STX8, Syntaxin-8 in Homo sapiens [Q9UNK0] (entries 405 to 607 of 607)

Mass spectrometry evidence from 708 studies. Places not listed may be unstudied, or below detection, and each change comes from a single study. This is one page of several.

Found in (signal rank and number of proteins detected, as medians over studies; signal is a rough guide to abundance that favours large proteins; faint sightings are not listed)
placenta barrier model	rank 4100 of 7000 (1 study)
fibroblasts (Homo sapiens with Murine respirovirus)	rank 4200 of 7300 (1 study)
iPSC-derived astrocytes (Homo sapiens with JC polyomavirus)	rank 4300 of 7600 (1 study)
OV231 cells	rank 4200 of 7200 (1 study)
naive T cells	rank 3700 of 5400 (1 study)
renal proximal tubular epithelial cells	rank 4300 of 7500 (1 study)
LP-1 cells	rank 4500 of 8100 (1 study)
AC16 cells	rank 4000 of 6500 (2 studies, 3700 to 4400)
CA1 region of hippocampus	rank 3700 of 5300 (1 study)
SW1463 cells	rank 4700 of 8600 (1 study)
HEL92.1.7 cells	rank 3900 of 5800 (1 study)
OVCAR-3 cells	rank 4700 of 8700 (2 studies, 4600 to 4800)
kidney tubulointerstitium	rank 4200 of 6800 (1 study)
SKM-1 cells	rank 3900 of 6000 (1 study)
kidney cortex	rank 4000 of 6200 (1 study)
renal proximal tubular epithelial cells (Homo sapiens with BK polyomavirus)	rank 4400 of 7500 (1 study)
urothelial cells	rank 4400 of 7500 (1 study)
PSN1 cells	rank 4800 of 8900 (1 study)
luminal progenitor cells	rank 3900 of 5800 (1 study)
HFFF-TERT fibroblasts (Homo sapiens with Human betaherpesvirus 5)	rank 4300 of 7000 (2 studies, 4200 to 4400)
UT-7 cells	rank 3900 of 5900 (1 study)
VCaP cells	rank 4300 of 7100 (1 study)
pluripotent stem cells	rank 3900 of 5600 (1 study)
SK-N-BE(2) cells	rank 3900 of 5600 (1 study)
ME-1 cells	rank 3900 of 5800 (1 study)
urothelial cells (Homo sapiens with BK polyomavirus)	rank 4500 of 7500 (1 study)
EGI-1 cells	rank 4000 of 5800 (1 study)
embryoid bodies	rank 4400 of 7200 (1 study)
A549 cells (Homo sapiens with Simian adenovirus Y25 with Severe acute respiratory syndrome coronavirus 2)	rank 4200 of 6400 (1 study)
Calu-3 cells	rank 4500 of 7400 (2 studies, 4400 to 4600)
Kasumi-1 cells	rank 4100 of 5900 (1 study)
A431 cells	rank 4700 of 8000 (2 studies, 4600 to 4800)
LPS141 cells	rank 4300 of 6600 (1 study)
Calu-3 cells (Homo sapiens with Severe acute respiratory syndrome coronavirus 2)	rank 4700 of 7500 (2 studies, 4400 to 5000)
trophectoderm-like cells	rank 5100 of 8600 (1 study)
MFM223 and MDA-MB-231 cells	rank 4600 of 6900 (1 study)
ovarian tumor	rank 4800 of 7300 (3 studies, 3900 to 4900)
Hep3B2.1-7 cells	rank 4500 of 6600 (1 study)
BE(2)-C cells	rank 4800 of 7400 (1 study)
SNU-423 cells	rank 4500 of 6600 (1 study)
MCF7 and T47D cells	rank 4800 of 7400 (1 study)
SaOS-2 cells	rank 4700 of 7000 (1 study)
SK-MEL-2 cells	rank 5100 of 8000 (1 study)
Ishikawa cells	rank 4700 of 6800 (1 study)
LS180 cells	rank 6300 of 11000 (1 study)
D283 Med cells	rank 6000 of 9600 (1 study)
Flp-In T-REx 293 cells	rank 5700 of 8300 (1 study)

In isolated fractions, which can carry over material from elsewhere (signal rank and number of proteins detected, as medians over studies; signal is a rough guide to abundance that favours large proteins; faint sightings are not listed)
NB-EBC1 cells, plasma membrane	rank 280 of 5000 (1 study)
A549 cells, late endosomes (Homo sapiens with Influenza A virus)	rank 360 of 7200 (1 study)
HEK293T cells, lysosomes	rank 230 of 2700 (1 study)
NBL-S cells, plasma membrane	rank 400 of 4800 (1 study)
IMR-90 cells, lysosomes	rank 220 of 1300 (1 study)
ARPE-19 cells, late endosomes	rank 320 of 2400 (1 study)
myoblasts, membranes	rank 360 of 3000 (1 study)
SH-SY5Y cells, plasma membrane	rank 490 of 4600 (1 study)
A549 cells, early endosomes (Homo sapiens with Influenza A virus)	rank 630 of 7400 (1 study)
MRC-5 cells, membranes	rank 390 of 2800 (1 study)
rhabdomyosarcoma cells, membranes	rank 540 of 4500 (1 study)
ARPE-19 cells, early endosomes	rank 450 of 2600 (1 study)
glioblastoma cells, mitochondria-associated membranes	rank 820 of 7500 (1 study)
SK-N-AS cells, plasma membrane	rank 650 of 4400 (1 study)
SK-N-BE(2)-C cells, plasma membrane	rank 720 of 4900 (1 study)
lung adenocarcinoma cell lines, membranes	rank 510 of 2200 (1 study)
HEK293 cells, mitochondria	rank 930 of 7000 (2 studies, 820 to 1000)
IMR-5 cells, plasma membrane	rank 750 of 4500 (1 study)
NLF cells, plasma membrane	rank 750 of 4300 (1 study)
Kelly cells, plasma membrane	rank 660 of 3400 (1 study)
MDA-MB-231 cells, membranes	rank 810 of 4300 (1 study)
SHEP21N cells, membranes	rank 720 of 3200 (1 study)
P493-6 cells, membranes	rank 700 of 2700 (1 study)
HEK293T cells, microsomes	rank 1000 of 5600 (1 study)
NGP cells, plasma membrane	rank 1000 of 5500 (1 study)
HEK293 cells, exported nanoparticle-condensate complexes	rank 760 of 2500 (1 study)
neuroblastoma xenograft, plasma membrane	rank 1000 of 4300 (1 study)
LS1034 cells, culture medium	rank 1300 of 5700 (1 study)
HEK293T cells, extracellular vesicles	rank 1000 of 3400 (2 studies, 760 to 1200)
HEK293T cells, REEP5-positive ER membrane vesicles	rank 1100 of 3700 (1 study)
K562 cells, lysosomes	rank 1100 of 3700 (1 study)
engineered vascular tissue, soluble extract	rank 1600 of 8100 (1 study)
retinal pigment epithelium, mitochondria-enriched fraction	rank 1200 of 4100 (1 study)
IMR-90 cells, insoluble fraction	rank 2000 of 7300 (1 study)

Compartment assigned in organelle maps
Golgi apparatus, including endosome and lysosome	HCC827 cells, MCF7 cells, NCI-H322 cells, U251 cells
endosome	U2OS cells

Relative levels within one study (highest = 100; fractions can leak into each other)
BT-549 cells 100, MCF7 cells 76, SK-BR-3 cells 66, HCC1954 cells 65, down to HCC70 cells 43
foreskin fibroblasts 100, induced pluripotent stem cells 34, embryoid bodies 29
RKO cells 100, induced pluripotent stem cells 63, HT-29 cells 43
SD-1 cells 100, SET-2 cells 97, OCI-AML2 cells 93, OCI-AML5 cells 80, down to KG-1 cells 23
SK-MEL-1 cells 100, SH-4 cells 93, SK-MEL-3 cells 70, RPMI-7951 cells 68, down to A375 cells 48
white adipose tissue 100, adipocytes 91, stromal vascular fraction 40
NCI-H1975 cells 100, BLM cells 72, NCI-H2030 cells 70, MCF7 cells 63, down to K562 cells 29
MIA PaCa-2 cells 100, SW1990 cells 14, HPAC cells 10, AsPC-1 cells 6, down to PANC-1 cells 3
fractions of HEK293T cells: REEP5-positive ER membrane vesicles 100, microsomes 47, whole 12
fractions of HEK293T cells: microsomes 100, SEC61b-positive ER membrane vesicles 89, whole 29
fractions of MDA-MB-231 cells: small extracellular vesicles 100, large extracellular vesicles 57, blebbisomes 54, motile vesicles 29

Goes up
3D culture vs 2D adherent culture, control shGFP cells, in human A673 Ewing sarcoma cells: 1.5× (n=3)
adipogenic differentiation (14 days) vs undifferentiated, in human bone marrow-derived mesenchymal stromal cells expanded in culture: 2× (n=5)
BT-549 triple-negative breast cancer cells vs non-tumorigenic MCF-10A cells, in human BT-549 breast cancer cells vs human MCF-10A breast epithelial cells: 3.5× (n=9)
TSPAN3 overexpression vs CD63 overexpression, in extracellular vesicles from human HEK-293T cells: 2× (n=3)
MERS-CoV infection (24 h) vs mock, in human Huh7 hepatoma cells: 1.8× (n=3)
Ngn2-induced neurons (18 days) vs hiPSCs, in human hiPSC-derived Ngn2-induced neurons vs human hiPSCs: 2.3× (n=2)
day 2 vs day 0 of neuronal differentiation, in H9 human embryonic stem cells differentiating into induced neurons by NGN2 induction: 1.4× (n=2)
day 4 vs day 0 of neuronal differentiation, in H9 human embryonic stem cells differentiating into induced neurons by NGN2 induction: 1.6× (n=2)
day 6 vs day 0 of neuronal differentiation, in H9 human embryonic stem cells differentiating into induced neurons by NGN2 induction: 1.4× (n=2)
day 8 vs day 0 of neuronal differentiation, in H9 human embryonic stem cells differentiating into induced neurons by NGN2 induction: 1.4× (n=2); this study has 2 more such comparisons
9 days of differentiation vs undifferentiated iPSCs, in human iPSC-derived NGN2-induced glial-free excitatory neurons (igNeurons) differentiated from iPSCs: 2.1× (n=3)
day 40 neurons vs undifferentiated iPSCs, in human iPSC-derived NGN2-induced glial-free excitatory neurons (igNeurons) differentiated from iPSCs: 2.2× (n=3)
JC polyomavirus infection (day 28) vs mock infection, in small extracellular vesicles from the supernatant of human iPSC-derived astrocytes: 1.7× (n=4)
day 5 vs day 0 of doxycycline-induced NGN3 differentiation, in human NGN3-inducible iPSC-derived neurons (NGN3m line) differentiated in culture: 2× (n=3)
day 5 vs day 3 of doxycycline-induced NGN3 differentiation, in human NGN3-inducible iPSC-derived neurons (NGN3m line) differentiated in culture: 2.5× (n=3)
day 9 of differentiation vs day 0 iPSCs, in human Ff-I01 iPSCs differentiated into hepatocyte-like cells in 2D culture: 1.9× (n=3)
day 11 of differentiation vs day 0 iPSCs, in human Ff-I01 iPSCs differentiated into hepatocyte-like cells in 2D culture: 2.2× (n=3)
day 13 of differentiation vs day 0 iPSCs, in human Ff-I01 iPSCs differentiated into hepatocyte-like cells in 2D culture: 2.6× (n=3)
day 17 of differentiation vs day 0 iPSCs, in human Ff-I01 iPSCs differentiated into hepatocyte-like cells in 2D culture: 2.7× (n=2)
day 21 of differentiation vs day 0 iPSCs, in human Ff-I01 iPSCs differentiated into hepatocyte-like cells in 2D culture: 1.6× (n=3)
MYLIP knockdown vs non-targeting control, in lysosomes isolated by Lyso-IP from human K562 CRISPRi cells (total lysosomal extract): 1.6× (n=3)
day 15 of differentiation vs day 0, wild type, in human LUHMES cells differentiated towards neurons in culture: 1.9× (n=3)
STARD7 shRNA knockdown vs control shRNA, in human MCF7 breast cancer cells: 1.8× (n=3)
MDA-MB-231 triple-negative breast cancer cells vs non-tumorigenic MCF-10A cells, in human MDA-MB-231 breast cancer cells vs human MCF-10A breast epithelial cells: 3.6× (n=9)
formalin-fixed paraffin-embedded vs fresh frozen preservation, in WHO grade I meningioma tumour tissue from patients: 1.5× (n=8)
EZH2 inhibitor vs DMSO, in human OCI-Ly18 diffuse large B cell lymphoma cells: 1.6× (n=4)
DOT1L inhibitor plus EZH2 inhibitor vs DMSO, in human OCI-Ly18 diffuse large B cell lymphoma cells: 1.6× (n=4)
doxycycline-induced CDS2 knockout vs DMSO vehicle, in human OMM2.5 uveal melanoma cells expressing Cas9 with a doxycycline-inducible CDS2 sgRNA: 1.4× (n=3)
500 nM brequinar (7 days) vs DMSO, in human PaTu-8902 pancreatic cancer cells: 1.5× (n=3)
5 uM brequinar (7 days) vs DMSO, in human PaTu-8902 pancreatic cancer cells: 1.4× (n=3)
10 µM TBBPA vs DMSO (8 days), in in vitro differentiated human SGBS adipocytes: 2× (n=4)
10 µM TCBPA vs DMSO (8 days), in in vitro differentiated human SGBS adipocytes: 1.5× (n=4)
differentiated vs undifferentiated, wild type, in human SH-SY5Y neuroblastoma cells: 1.8× (n=3)
differentiation for 10 days vs undifferentiated, wild type, in human SH-SY5Y neuroblastoma cells: 2.7× (n=3)
FB23-2 (8 µM, 24 h) vs DMSO, in patient-derived SU-DIPGXIII diffuse midline glioma cells: 1.6× (n=3)
chloroquine vs untreated, in small extracellular vesicles from human triple-negative breast cancer cells: 1.7× (n=3)
2% DMSO vs N2B27 medium without DMSO, in human naive pluripotent stem cells differentiated in 2D culture toward trophectoderm: 1.5×
TBXT-inhibiting DARPin D4 vs control DARPin E3_5, both with non-targeting sgRNA, in human UM-Chor1 chordoma cells expressing Cas9: 2× (n=3)
TBXT-inhibiting DARPin D4 vs control DARPin E3_5, both with IGFBP3 knockout, in human UM-Chor1 chordoma cells expressing Cas9: 1.9× (n=3)

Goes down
PeS-9 (4 µM, 48 h) vs DMSO vehicle, in human 22Rv1 prostate cancer cells: 1.6× (n=3)
prototypic OROV BeAn infection vs mock, in brain organoids derived from human induced pluripotent stem cells: 2.5× (n=3)
novel reassortant OROV infection vs mock, in brain organoids derived from human induced pluripotent stem cells: 2.1× (n=3)
COX6B1 knockout vs wild type, in human HEK293 cells: 1.6× (n=3)
TSPAN2 overexpression vs CD63 overexpression, in extracellular vesicles from human HEK-293T cells: 1.6× (n=3)
LYSET knockout vs wild type, in lysosomes purified from human HEK293T cells: 1.7× (n=3)
HNF4A SUMO consensus motif mutant (K365R, D367A) vs wild type, at day 9, in hepatic progenitor cells (day 9 of differentiation) derived from human embryonic stem cells: quantified only in Day 9 WT (n=4)
HNF4A DNA-binding domain deletion vs wild type, at day 16, in immature hepatocytes (day 16 of differentiation) derived from human embryonic stem cells: 3.2× (n=4)
FGF4 (24 h) vs control, in human MCF-7 breast cancer cells: 1.8× (n=3)
long-term estrogen-deprived (LTED) vs parental, both serum-starved and unstimulated, in human MCF7 breast cancer cells: 2.8× (n=3)
tamoxifen-resistant (TAMR) vs parental, both serum-starved and unstimulated, in human MCF7 breast cancer cells: 1.8× (n=3)
long-term estrogen-deprived (LTED) cells in their own estrogen-free medium vs parental cells in normal medium, in human MCF7 breast cancer cells: 2.5× (n=3)
long-term estrogen deprivation vs parental regular medium, in human MCF7 breast cancer cells: 3× (n=3)
100 nM crenolanib vs DMSO control, in human MOLM-14 acute myeloid leukemia cells: 1.4× (n=3)
day 59 duct-like organoids vs day 13 pancreatic progenitors, in pancreatic cells differentiated in vitro from human embryonic stem cell line HUES8: 1.3× (n=3)
day 18 vs day 0 of neuronal induction, 3D culture, in human ReNcell neural stem cells differentiated into neurons: 1.5× (n=2)
CTCF degradation by IAA (24 h) vs untreated, in human SEM B-cell acute lymphoblastic leukemia cells carrying an auxin-inducible degron on CTCF: 1.3× (n=3)
CTCF degradation by IAA (48 h) vs untreated, in human SEM B-cell acute lymphoblastic leukemia cells carrying an auxin-inducible degron on CTCF: 1.3× (n=3)
oxaliplatin vs untreated, both with OGT knockdown, in human SW620 colorectal cancer cells: 6× (n=3)
Semliki Forest virus infection vs mock, in human THP-1 cells: 1.7× (n=4)
reconditioning with whole blood vs decellularized, in tissue-engineered human veins: 1.4× (n=15)

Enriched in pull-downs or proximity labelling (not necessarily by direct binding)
HA-EDEM2 pull-down vs empty vector pull-down, in anti-HA pull-downs from human A375 melanoma cells: 12× (n=3)
mEGFP-STXBP5 VAMP-like domain pull-down vs mEGFP alone, in GFP-nanobody pull-downs from human endothelial cells expressing mEGFP-tagged proteins: quantified only in VLD pull-down (n=3)
CD47 pull-down vs control vector, in anti-HA pull-downs from human glioblastoma cells: 24× (n=3)
HA lysosome IP vs FLAG control IP, both mepazine-treated, in lysosome immunoprecipitates (LysoIP, HA-tagged) from patient-derived glioblastoma stem-like cells vs FLAG-tag control immunoprecipitates from patient-derived glioblastoma stem-like cells: 4.1× (n=4)
FLAG-ACAD11 pull-down vs empty vector control pull-down, in anti-FLAG pull-downs from human HEK293 cells: 5.9× (n=5)
Kir2.1 wild-type BioID vs transmembrane control BioID, in BirA*-FLAG bait BioID streptavidin pull-downs from human Flp-In T-REx 293 cells: 3.1× (n=3)
Kir2.1 Δ314-315 mutant BioID vs transmembrane control BioID, in BirA*-FLAG bait BioID streptavidin pull-downs from human Flp-In T-REx 293 cells: 3.7× (n=3)
APEX2-CFTR WT pull-down vs non-transfected cells, in streptavidin pull-downs of biotinylated proteins from human HEK293 cells: quantified only in APEX2-CFTR WT (n=3)
TurboID-CFTR WT pull-down vs non-transfected cells, in streptavidin pull-downs of biotinylated proteins from human HEK293 cells: quantified only in TurboID-CFTR WT (n=4)
DOR-APEX2 pull-down vs cytoplasmic GFP-APEX2 pull-down, both with non-targeting siRNA, in streptavidin pull-downs of APEX2-biotinylated proteins from human HEK293 Flp-In cells: 2.4× (n=3)
Drp1 nanotrap D63 pull-down vs GFP-Trap control, in anti-Drp1 nanotrap and GFP-Trap pull-downs from soluble lysates of human HEK293 cells: 2.1× (n=3)
Drp1 nanotrap D7 pull-down vs GFP-Trap control, in anti-Drp1 nanotrap and GFP-Trap pull-downs from soluble lysates of human HEK293 cells: 2.3× (n=3)
hydroxylamine-treated (S-palmitoylated protein enrichment) vs no hydroxylamine control, in acyl-biotin exchange streptavidin pull-downs from human HEK293 cells: quantified only in hydroxylamine (n=4)
TurboID-TMEM192 vs cytosolic TurboID-NES, both after starvation and replenishment, in streptavidin pull-downs of biotinylated proteins from human Flp-In T-REx 293 cells expressing TurboID fusions: 15× (n=3)
TMEM192-3xHA vs TMEM192-2xFLAG IP, in parental cells, in lysosome immunoprecipitations from human 293T cells expressing tagged TMEM192: 7.5× (n=4)
TMEM192-3xHA vs TMEM192-2xFLAG IP, in TECPR2 mutant cells, in lysosome immunoprecipitations from human 293T cells expressing tagged TMEM192: 9.7× (n=4)
ZDHHC15(Y184G) vs wild-type ZDHHC15, both labelled with 20-cPr probe, in probe-labelled, click-enriched proteins from human HEK293T cells overexpressing ZDHHC15: quantified only in Y184G mutant (n=4)
YnPal probe vs palmitic acid control, in NeutrAvidin pull-downs of clicked lipid-probe-labelled proteins from human HEK293T cells: quantified only in YnPal wild type (n=2)
alk-16 labelling vs DMSO, both hydroxylamine eluted, in click chemistry streptavidin pull-downs (hydroxylamine eluted) from human HEK293T cells: quantified only in alk-16 (n=3)
endosome APEX2 (2xFYVE) vs cytosolic APEX2 (NES), in streptavidin pull-downs of APEX2-biotinylated proteins from human HEK293T cells: 8× (n=3)
lysosomal APEX2 (LAMP1) vs cytosolic APEX2 (NES), in streptavidin pull-downs of APEX2-biotinylated proteins from human HEK293T cells: 18× (n=3)
late endosome/lysosome APEX2 (LAMTOR1) vs cytosolic APEX2 (NES), in streptavidin pull-downs of APEX2-biotinylated proteins from human HEK293T cells: 17× (n=3)
PLD3-FLAG pull-down vs untagged PLD3 control, in anti-FLAG pull-downs from human HEK293T cells co-expressing PLD3 and FICD: quantified only in PLD3-FLAG bait (n=3)
TurboID-TMEM120A vs TurboID-NES, in streptavidin pull-downs from ER membrane fractions of human HEK293T cells treated with oleic acid: 5.3× (n=3)
mEGFP-SEC22B pull-down vs mEGFP alone pull-down, in GFP-Trap pull-downs from lentivirally transduced human HUVECs: quantified only in SEC22B-GFP (n=3)
anti-G9a pull-down vs control IgG pull-down, in immunoprecipitates from human induced pluripotent stem cells: quantified only in G9a IP (n=3, technical repeats)
galectin-9 IP vs isotype IgG IP, in anti-galectin-9 immunoprecipitates from human monocyte-derived dendritic cells vs anti-IgG isotype control immunoprecipitates from human monocyte-derived dendritic cells: quantified only in Gal9 IP (n=3)
ZDHHC15(Y184G) vs wild-type ZDHHC15, both labelled with 20-cPr probe, in probe-labelled, click-enriched proteins from human PANC-1 cells overexpressing ZDHHC15: quantified only in Y184G mutant (n=4)
ZDHHC20(Y181G) vs wild-type ZDHHC20, both labelled with 18-Bz probe, in probe-labelled, click-enriched proteins from human PANC-1 cells overexpressing ZDHHC20: quantified only in Y181G mutant (n=4)
NS4A BioID vs negative control, in BioID proximity-labelled proteins from human T-REx HEK293 cells: 8.4× (n=4)
NS4B BioID vs negative control, in BioID proximity-labelled proteins from human T-REx HEK293 cells: 4.8× (n=4)
endocytosed biotinylated capture vs control capture, normoxia, in streptavidin pull-downs from human U87MG glioma cells: quantified only in Endocytosed normoxia (n=3)

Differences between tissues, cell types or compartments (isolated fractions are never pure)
late vs early endosomes, infected without amphotericin B, in Homo sapiens A549 cells: 2.4× higher (n=3)
adipocyte-fraction EVs vs stromal vascular fraction EVs, in Homo sapiens extracellular vesicles: 1.6× lower (n=11)
primary adipocytes vs stromal vascular fraction, in Homo sapiens: 2.2× higher (n=7)
density fraction 4 (endo-lysosomal-enriched EVs) vs fraction 1 (plasma membrane-enriched EVs), in extracellular vesicles isolated by density gradient from postmortem brain tissue of individuals with Alzheimer's disease: 2.7× higher (n=8)
membrane/organelle fraction vs cytosol, resting cells, in Homo sapiens CD4+ T cells: 3.4× higher (n=3)
fibroblasts vs iPSCs, in Homo sapiens: 3× higher (n=3)
foreskin fibroblasts vs H9 embryonic stem cells, in Homo sapiens: 1.5× higher (n=3)
foreskin fibroblasts vs HS980 embryonic stem cells, in Homo sapiens: 1.5× higher (n=3)
microsomes vs cell lysate, in human HEK293T cells expressing cleavable epitope-tagged REEP5: 3.5× higher (n=3)
microsomes vs cell lysate, in human HEK293T cells expressing cleavable epitope-tagged SEC61b: 3.4× higher (n=3)
MoVes vs small EVs, in extracellular vesicles from human MDA-MB-231 breast cancer cells: 3.3× lower (n=3)
hSYN1::dTomato+ neurons vs SOX2::EGFP+ progenitors at day 90, in Homo sapiens: 1.3× higher (n=3)
PC3 vs 22RV1 cells, both vehicle controls in full medium, in Homo sapiens: 2.4× lower (n=2)
RKO cells vs iPSCs, in Homo sapiens: 1.6× higher (n=3)
whole adipose tissue vs stromal vascular fraction, in Homo sapiens: 2.3× higher (n=7)

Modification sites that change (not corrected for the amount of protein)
S160 phosphorylation (Q9UNK0): vvDD-IL2 vaccinia virus infection vs mock, in human PANC-1 pancreatic carcinoma cells: 1.5× higher (n=4)
S96 phosphorylation (Q9UNK0): 10% serum (10 min) vs untreated, in human cardiac myocytes (HCM) in culture: 1.6× lower (n=4)